== Rattus norvegicus Erbb2 interacting protein (Erbin) [A0A8I6AE43] ==

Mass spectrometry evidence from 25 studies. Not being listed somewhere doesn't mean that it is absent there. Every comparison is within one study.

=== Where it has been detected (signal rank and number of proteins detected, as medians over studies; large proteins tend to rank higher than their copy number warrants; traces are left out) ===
lung: no. 1800 of 7600 (2 studies, 1600 to 1900)
spinal cord: no. 1900 of 6700 (2 studies, 1000 to 2700)
atrial cardiomyocytes: no. 1800 of 4400 (1 study)
submandibular gland: no. 2000 of 4700 (1 study)
heart left ventricle: no. 1800 of 3300 (1 study)
NR8383 cells: no. 2600 of 6000 (1 study)
bone marrow mesenchymal stromal cells: no. 2900 of 7300 (1 study)
heart: no. 2600 of 5500 (4 studies, 1500 to 3600)
trigeminal ganglion: no. 2700 of 4800 (1 study)
kidney: no. 3300 of 7300 (3 studies, 2700 to 3300)
cerebellar white matter: no. 2800 of 4900 (1 study)
kidney tubules: no. 3200 of 5900 (1 study)
glomerulus: no. 3300 of 6200 (1 study)
left atrium: no. 3300 of 5600 (1 study)
neurointermediate lobe of pituitary: no. 3700 of 7000 (1 study)
right ventricle: no. 3400 of 5300 (1 study)
cultured neuronal cells: no. 3800 of 6300 (1 study)
right atrium: no. 3700 of 5700 (1 study)
cerebellum molecular layer: no. 3500 of 5100 (1 study)
heart primordium: no. 4700 of 7200 (1 study)
primitive heart tube: no. 4700 of 7100 (1 study)
frontal cortex: no. 4700 of 6700 (1 study)
INS-1E cells: no. 6900 of 10000 (1 study)

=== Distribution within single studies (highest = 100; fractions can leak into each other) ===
lung 100, skeletal muscle 90, kidney 41, testis 26
fractions of INS-1E cells: nucleus 100, membranes 29, whole 20, cytoplasm 7

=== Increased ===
NHE6 knockout vs wild type — hippocampus of 8.5-month-old male rats — 1.6-fold (n=7)

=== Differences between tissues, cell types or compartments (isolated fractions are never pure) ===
nucleus vs total lysate — Rattus norvegicus INS-1E cells — 4.6-fold higher (n=3)
lung vs kidney — Rattus norvegicus — 2.1-fold higher (n=4)

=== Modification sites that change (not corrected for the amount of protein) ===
S1039 phosphorylation (M0R9T2): hyperosmotic stress vs untreated — differentiated rat L6 myotubes — 1.9-fold lower (n=3)
S1042 phosphorylation (M0R9T2): hyperosmotic stress vs untreated — differentiated rat L6 myotubes — 1.9-fold lower (n=3)
S883 phosphorylation (M0R9T2): aripiprazole vs untreated — differentiated rat L6 myotubes — 1.7-fold lower (n=4)
S886 phosphorylation (M0R9T2): aripiprazole vs untreated — differentiated rat L6 myotubes — 2.7-fold lower (n=4)
S889 phosphorylation (M0R9T2): aripiprazole vs untreated — differentiated rat L6 myotubes — 6.5-fold lower (n=4)
S979 phosphorylation (M0R9T2): aripiprazole vs untreated — differentiated rat L6 myotubes — 1.8-fold lower (n=4)